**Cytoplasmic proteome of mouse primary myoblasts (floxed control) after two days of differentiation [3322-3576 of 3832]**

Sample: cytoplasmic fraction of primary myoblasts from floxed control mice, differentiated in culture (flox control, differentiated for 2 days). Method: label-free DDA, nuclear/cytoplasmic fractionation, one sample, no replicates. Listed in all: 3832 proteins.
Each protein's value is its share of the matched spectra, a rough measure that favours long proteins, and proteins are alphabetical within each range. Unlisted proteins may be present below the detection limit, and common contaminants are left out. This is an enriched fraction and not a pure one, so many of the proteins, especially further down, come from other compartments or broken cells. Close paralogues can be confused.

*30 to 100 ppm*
- 1810009N02Rik
- Aarsd1
- Aasdhppt
- Abcd1
- Abhd11
- Abhd17b
- Acyp1
- Adcy7
- Adissp
- Akap10
- Ankmy2
- Antxr2
- Ap1s1
- Arfip2
- Arhgef18
- Arl2
- As3mt
- Atg9a
- Atp2b4
- Atp9a
- B4gat1
- Bfar
- Bloc1s1
- Borcs6
- Btaf1
- Camk2b
- Ccm2
- Cd200
- Cd302
- Cd68
- Cd82
- Cdc42bpg
- Cdc42ep1
- Cdh13
- Chchd1
- Chchd5
- Chmp6
- Ciao2a
- Cmbl
- Coq4
- Crabp2
- Crbn
- Crmp1
- Csgalnact1
- Ctdsp1
- Ctsk
- Cyb5r4
- Dbi
- Dcaf6
- Dcbld2
- Ddhd2
- Ddx28
- Dennd4a
- Dhrs13
- Dip2a
- Dnajc5
- Dpm3
- Eif4ebp1
- Elp5
- Enpp4
- Erbb2
- Fads3
- Fahd1
- Fam8a1
- Fau
- Fbxl8
- Fbxo21
- Fgfr1op2
- Fzd7
- Galm
- Galnt7
- Gas1
- Gdap2
- Gde1
- Gigyf2
- Gimap4
- Glul
- Gm55359
- Gpat4
- Gpr180
- Gprc5b
- Gsta4
- Gstt1
- Gtf2b
- Guk1
- H1-2
- Hax1
- Hdac4
- Hebp2
- Hif1an
- Hikeshi
- Hk3
- Hsd11b1
- Hspbap1
- Ift22
- Igsf8
- Il1rap
- Isca1
- Itfg1
- Itm2a
- Jam3
- Kct2
- Kdsr
- Kntc1
- L2hgdh
- Lbh
- Lgalsl
- Map3k2
- Mapk9
- Marcksl1
- Mcoln1
- Mettl1
- Mfsd8
- Mgat1
- Mipep
- Mocs3
- Mpdu1
- Mrpl40
- Mrpl57
- Mtatp8
- Mthfr
- Mttp
- Naprt
- Natd1
- Ndufaf5
- Nf1
- Noa1
- Npepl1
- Nubp2
- Nubpl
- Nudcd2
- Nudt4
- Ogn
- Osbpl1a
- Pacs2
- Paox
- Pdcd2
- Pde6d
- Pdpn
- Pdxp
- Pex3
- Pign
- Pik3r1
- Plp2
- Plxna2
- Ppp1r13l
- Ppp2r5a
- Praf2
- Prg4
- Prkci
- Prkd1
- Prxl2a
- Psen1
- Q5EBG8 – Uncharacterized protein C1orf50 homolog
- Qtrt1
- Rab23
- Rab24
- Rab4a
- Rala
- Ranbp10
- Rapgef1
- Rb1cc1
- Rbck1
- Rbm38
- Rchy1
- Rida
- Rimoc1
- Rit1
- Rnf11
- Rnf121
- Rnf126
- Rnf31
- Rnf7
- Ror1
- Rpe
- Rufy2
- Saal1
- Sars2
- Scamp2
- Sco2
- Sdhaf4
- Sdhd
- Selenot
- Serhl
- Serpinb2
- Sh2b1
- Sirpa
- Slc1a4
- Slc25a15
- Slc25a17
- Slc25a40
- Slc27a1
- Slc36a1
- Slc39a10
- Slc6a6
- Slc7a1
- Smim12
- Smpx
- Snrpb
- Sorbs2
- Spns1
- Ssbp1
- Stk26
- Stxbp5
- Sumo2
- Surf1
- Tamm41
- Tango2
- Tax1bp3
- Thada
- Them6
- Thnsl2
- Timm10
- Timm10b
- Timp3
- Tle3
- Tma7
- Tmed1
- Tmem168
- Tmem181a
- Tmppe
- Tnfrsf10b
- Tnip1
- Tpbg
- Tprkb
- Traf2
- Trappc2l
- Trip13
- Trpv2
- Tsen34
- Tspan4
- Ttc9c
- Txn2
- Tyw1
- Ubac1
- Ubap1
- Ube2d1
- Ube2h
- Ube2v1
- Ubqln4
- Ufm1
- Uggt2
- Uqcr10
- Vamp8
- Vars2
- Vkorc1l1
- Vma21
- Vps37a
- Wdr4
- Wdr5
- Yipf5
- Zfand2b
- Zfyve16
- Znf503
- Zng1